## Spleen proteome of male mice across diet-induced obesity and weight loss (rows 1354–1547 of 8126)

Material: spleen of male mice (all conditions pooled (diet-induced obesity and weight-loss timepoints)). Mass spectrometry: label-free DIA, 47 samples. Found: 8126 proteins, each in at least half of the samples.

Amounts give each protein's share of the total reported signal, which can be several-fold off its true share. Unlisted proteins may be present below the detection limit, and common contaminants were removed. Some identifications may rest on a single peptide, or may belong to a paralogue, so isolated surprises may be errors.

Eif5b (Eukaryotic translation initiation factor 5B): 82 ppm; Ifitm2 (Interferon-induced transmembrane protein 2): 82 ppm; Cpq (Carboxypeptidase Q): 82 ppm; Rpia (Ribose-5-phosphate isomerase): 82 ppm; Uso1 (General vesicular transport factor p115): 82 ppm; Ppih (Peptidyl-prolyl cis-trans isomerase H): 81 ppm; Rab6b (Ras-related protein Rab-6B): 81 ppm; Gc (Vitamin D-binding protein): 81 ppm; Tmsb4x (Thymosin beta-4): 81 ppm; Tmx1 (Thioredoxin-related transmembrane protein 1): 81 ppm; Hmgcll1 (3-hydroxy-3-methylglutaryl-CoA lyase, cytoplasmic): 81 ppm; Gstt1 (Glutathione S-transferase theta-1): 81 ppm.
Gimap9 (GTPase IMAP family member 9): 81 ppm; Gnpda1 (Glucosamine-6-phosphate deaminase 1): 81 ppm; Hnrnpul1 (Heterogeneous nuclear ribonucleoprotein U-like protein 1): 81 ppm; Dkc1 (H/ACA ribonucleoprotein complex subunit DKC1): 81 ppm; Gp1ba (Platelet glycoprotein Ib alpha chain): 81 ppm; Srp54 (Signal recognition particle subunit SRP54): 81 ppm; Naxe (NAD(P)H-hydrate epimerase): 81 ppm; Adprh (ADP-ribosylhydrolase ARH1): 80 ppm; Dync1li1 (Cytoplasmic dynein 1 light intermediate chain 1): 80 ppm; Rab10 (Ras-related protein Rab-10): 80 ppm; Rpa3 (Replication protein A 14 kDa subunit): 80 ppm; Etf1 (Eukaryotic peptide chain release factor subunit 1): 80 ppm.
Dynll2 (Dynein light chain 2, cytoplasmic): 80 ppm; Slc44a3 (Choline transporter-like protein 3): 80 ppm; Ndufv2 (NADH dehydrogenase [ubiquinone] flavoprotein 2, mitochondrial): 80 ppm; Palld (Palladin): 80 ppm; Mapk3 (Mitogen-activated protein kinase 3): 80 ppm; Aco1 (Cytoplasmic aconitate hydratase): 80 ppm; Arhgap17 (Rho GTPase-activating protein 17): 80 ppm; Pdlim5 (PDZ and LIM domain protein 5): 80 ppm; Eml4 (Echinoderm microtubule-associated protein-like 4): 80 ppm; Nras (GTPase NRas): 80 ppm; Tecr (Very-long-chain enoyl-CoA reductase): 79 ppm; Ap1g1 (AP-1 complex subunit gamma-1): 79 ppm.
Rbm14 (RNA-binding protein 14): 79 ppm; Snrnp40 (U5 small nuclear ribonucleoprotein 40 kDa protein): 79 ppm; Ppp1cb (Serine/threonine-protein phosphatase PP1-beta catalytic subunit): 79 ppm; Ndufa9 (NADH dehydrogenase [ubiquinone] 1 alpha subcomplex subunit 9, mitochondrial): 79 ppm; Psmd9 (26S proteasome non-ATPase regulatory subunit 9): 79 ppm; Ndufb11 (NADH dehydrogenase [ubiquinone] 1 beta subcomplex subunit 11, mitochondrial): 79 ppm; Rbbp7 (Histone-binding protein RBBP7): 79 ppm; Aimp2 (Aminoacyl tRNA synthase complex-interacting multifunctional protein 2): 79 ppm; Septin1 (Septin-1): 79 ppm; Prkcd (Protein kinase C delta type): 79 ppm; Sepsecs (O-phosphoseryl-tRNA(Sec) selenium transferase): 79 ppm; Supt5h (Transcription elongation factor SPT5): 79 ppm.
Arrb1 (Beta-arrestin-1): 79 ppm; Dcn (Decorin): 78 ppm; Ttll12 (Tubulin--tyrosine ligase-like protein 12): 78 ppm; Tcof1 (Treacle protein): 78 ppm; Camk2d (Calcium/calmodulin-dependent protein kinase type II subunit delta): 78 ppm; Rsl1d1 (Ribosomal L1 domain-containing protein 1): 78 ppm; Ndufs7 (NADH dehydrogenase [ubiquinone] iron-sulfur protein 7, mitochondrial): 78 ppm; Mtco1 (Cytochrome c oxidase subunit 1): 78 ppm; Man2a1 (Alpha-mannosidase 2): 78 ppm; Lpp (Lipoma-preferred partner homolog): 78 ppm; P20040 (H-2 class II histocompatibility antigen, E-Q beta chain): 78 ppm; Sf1 (Splicing factor 1): 78 ppm.
Ubl5 (Ubiquitin-like protein 5): 78 ppm; Dock10 (Dedicator of cytokinesis protein 10): 78 ppm; Acat2 (Acetyl-CoA acetyltransferase, cytosolic): 78 ppm; Plekho2 (Pleckstrin homology domain-containing family O member 2): 78 ppm; Srrm2 (Serine/arginine repetitive matrix protein 2): 78 ppm; Acadvl (Very long-chain specific acyl-CoA dehydrogenase, mitochondrial): 78 ppm; Rangap1 (Ran GTPase-activating protein 1): 77 ppm; Prpf31 (U4/U6 small nuclear ribonucleoprotein Prp31): 77 ppm; Vapa (Vesicle-associated membrane protein-associated protein A): 77 ppm; Gp1bb (Platelet glycoprotein Ib beta chain): 77 ppm; Eif4g1 (Eukaryotic translation initiation factor 4 gamma 1): 77 ppm; Metap2 (Methionine aminopeptidase 2): 77 ppm.
Cops2 (COP9 signalosome complex subunit 2): 77 ppm; Ddx46 (Probable ATP-dependent RNA helicase DDX46): 77 ppm; Upf1 (Regulator of nonsense transcripts 1): 77 ppm; Mcm5 (DNA replication licensing factor MCM5): 77 ppm; Mars1 (Methionine--tRNA ligase, cytoplasmic): 76 ppm; Tns2 (Tensin-2): 76 ppm; Cdc5l (Cell division cycle 5-like protein): 76 ppm; Col4a1 (Collagen alpha-1(IV) chain): 76 ppm; Nucks1 (Nuclear ubiquitous casein and cyclin-dependent kinase substrate 1): 76 ppm; Ahcyl2 (Putative adenosylhomocysteinase 3): 76 ppm; Lamb2 (Laminin subunit beta-2): 76 ppm; Man2b1 (Lysosomal alpha-mannosidase): 76 ppm.
Galk1 (Galactokinase): 75 ppm; Dpm1 (Dolichol-phosphate mannosyltransferase subunit 1): 75 ppm; P01728 (Immunoglobulin lambda variable 2): 75 ppm; Nedd8 (Ubiquitin-like protein NEDD8): 75 ppm; Ppp1r7 (Protein phosphatase 1 regulatory subunit 7): 75 ppm; Ssr3 (Translocon-associated protein subunit gamma): 75 ppm; Eprs1 (Bifunctional glutamate/proline--tRNA ligase): 75 ppm; Asl (Argininosuccinate lyase): 74 ppm; Nid2 (Nidogen-2): 74 ppm; Gmfg (Glia maturation factor gamma): 74 ppm; Samm50 (Sorting and assembly machinery component 50 homolog): 74 ppm; Flii (Protein flightless-1 homolog): 74 ppm.
Fgr (Tyrosine-protein kinase Fgr): 74 ppm; Pafah1b2 (Platelet-activating factor acetylhydrolase IB subunit alpha2): 74 ppm; Cela2a (Chymotrypsin-like elastase family member 2A): 74 ppm; Qki (KH domain-containing RNA-binding protein QKI): 74 ppm; Calcoco1 (Calcium-binding and coiled-coil domain-containing protein 1): 74 ppm; Cyba (Cytochrome b-245 light chain): 74 ppm; Mtarc2 (Mitochondrial amidoxime reducing component 2): 74 ppm; Aldh3a2 (Aldehyde dehydrogenase family 3 member A2): 74 ppm; Ufm1 (Ubiquitin-fold modifier 1): 73 ppm; Vamp8 (Vesicle-associated membrane protein 8): 73 ppm; Sart3 (Spliceosome associated factor 3, U4/U6 recycling protein): 73 ppm; Ikzf1 (DNA-binding protein Ikaros): 73 ppm.
Arhgap25 (Rho GTPase-activating protein 25): 73 ppm; Fam107b (Protein FAM107B): 73 ppm; Actbl2 (Beta-actin-like protein 2): 73 ppm; Polr2c (DNA-directed RNA polymerase II subunit RPB3): 73 ppm; Cpt1a (Carnitine O-palmitoyltransferase 1, liver isoform): 73 ppm; Mtrex (Exosome RNA helicase MTR4): 73 ppm; Smc3 (Structural maintenance of chromosomes protein 3): 72 ppm; Wdr82 (WD repeat-containing protein 82): 72 ppm; Cirbp (Cold-inducible RNA-binding protein): 72 ppm; Srsf5 (Serine/arginine-rich splicing factor 5): 72 ppm; Nagk (N-acetyl-D-glucosamine kinase): 72 ppm; Dnm1l (Dynamin-1-like protein): 72 ppm.
Sumo1 (Small ubiquitin-related modifier 1): 72 ppm; Lcp2 (Lymphocyte cytosolic protein 2): 72 ppm; Mat2b (Methionine adenosyltransferase 2 subunit beta): 72 ppm; Nit2 (Omega-amidase NIT2): 72 ppm; Acad9 (Complex I assembly factor ACAD9, mitochondrial): 72 ppm; Vps29 (Vacuolar protein sorting-associated protein 29): 72 ppm; Fhod1 (FH1/FH2 domain-containing protein 1): 72 ppm; Cd48 (CD48 antigen): 72 ppm; Lamc1 (Laminin subunit gamma-1): 71 ppm; Lima1 (LIM domain and actin-binding protein 1): 71 ppm; Naa15 (N-alpha-acetyltransferase 15, NatA auxiliary subunit): 71 ppm; Ndufa12 (NADH dehydrogenase [ubiquinone] 1 alpha subcomplex subunit 12): 71 ppm.
Ufc1 (Ubiquitin-fold modifier-conjugating enzyme 1): 71 ppm; Trp53i11 (Tumor protein p53-inducible protein 11): 71 ppm; Hck (Tyrosine-protein kinase HCK): 70 ppm; Rgs10 (Regulator of G-protein signaling 10): 70 ppm; Tpp2 (Tripeptidyl-peptidase 2): 70 ppm; Slc25a1 (Tricarboxylate transport protein, mitochondrial): 70 ppm; Ppp3ca (Protein phosphatase 3 catalytic subunit alpha): 70 ppm; Acot7 (Cytosolic acyl coenzyme A thioester hydrolase): 70 ppm; Cel (Bile salt-activated lipase): 70 ppm; Qars1 (Glutamine--tRNA ligase): 70 ppm; Snx12 (Sorting nexin-12): 70 ppm; Supt4h1a/Supt4h1b (Transcription elongation factor SPT4-A): 70 ppm.
Ppt1 (Palmitoyl-protein thioesterase 1): 70 ppm; Col18a1 (Collagen alpha-1(XVIII) chain): 70 ppm; Clint1 (Clathrin interactor 1): 70 ppm; Crlf3 (Cytokine receptor-like factor 3): 70 ppm; Bin1 (Myc box-dependent-interacting protein 1): 70 ppm; Srrm1 (Serine/arginine repetitive matrix protein 1): 70 ppm; Drap1 (Dr1-associated corepressor): 69 ppm; Mb (Myoglobin): 69 ppm; Ak3 (GTP:AMP phosphotransferase AK3, mitochondrial): 69 ppm; Tubb6 (Tubulin beta-6 chain): 69 ppm; Luc7l3 (Luc7-like protein 3): 69 ppm; Erlin1 (Erlin-1): 69 ppm.
Bclaf1 (Bcl-2-associated transcription factor 1): 69 ppm; Hdlbp (Vigilin): 69 ppm; Cd9 (CD9 antigen): 69 ppm; Cd2ap (CD2-associated protein): 69 ppm; Sephs1 (Selenide, water dikinase 1): 69 ppm; Eif1 (Eukaryotic translation initiation factor 1): 69 ppm; Akap12 (A-kinase anchor protein 12): 69 ppm; Dhrs11 (Dehydrogenase/reductase SDR family member 11): 69 ppm; Dnajc8 (DnaJ homolog subfamily C member 8): 69 ppm; Jpt1 (Jupiter microtubule associated homolog 1): 69 ppm; Dguok (Deoxyguanosine kinase, mitochondrial): 69 ppm; Herc2 (E3 ubiquitin-protein ligase HERC2): 68 ppm.
Tut7 (Terminal uridylyltransferase 7): 68 ppm; Ppm1g (Protein phosphatase 1G): 68 ppm; Gars1 (Glycine--tRNA ligase): 68 ppm; P01843 (Ig lambda-1 chain C region): 68 ppm; Iah1 (Isoamyl acetate-hydrolyzing esterase 1 homolog): 68 ppm; Tia1 (Cytotoxic granule associated RNA binding protein TIA1): 68 ppm; Pym1 (Partner of Y14 and mago): 68 ppm; Creld2 (Protein disulfide isomerase Creld2): 68 ppm; H2-Q7 (H-2 class I histocompatibility antigen, Q7 alpha chain): 68 ppm; Agk (Acylglycerol kinase, mitochondrial): 68 ppm; Glul (Glutamine synthetase): 68 ppm; Nipsnap3b (Protein NipSnap homolog 3B): 68 ppm.
Acss1 (Acetyl-coenzyme A synthetase 2-like, mitochondrial): 68 ppm; Tomm20 (Mitochondrial import receptor subunit TOM20 homolog): 68 ppm; Hsdl1 (Inactive hydroxysteroid dehydrogenase-like protein 1): 68 ppm; Cisd1 (CDGSH iron-sulfur domain-containing protein 1): 68 ppm; Napg (Gamma-soluble NSF attachment protein): 68 ppm; Copz1 (Coatomer subunit zeta-1): 68 ppm; Igkv6-17 (Immunoglobulin kappa chain variable 6-17): 68 ppm; Mt-Cyb (Cytochrome b): 68 ppm; Ldhb (L-lactate dehydrogenase B chain): 67 ppm; Pdcd5 (Programmed cell death protein 5): 67 ppm; Uqcrq (Cytochrome b-c1 complex subunit 8): 67 ppm; Rab6a (Ras-related protein Rab-6A): 67 ppm.
Hmox2 (Heme oxygenase 2): 67 ppm; Prep (Prolyl endopeptidase): 67 ppm.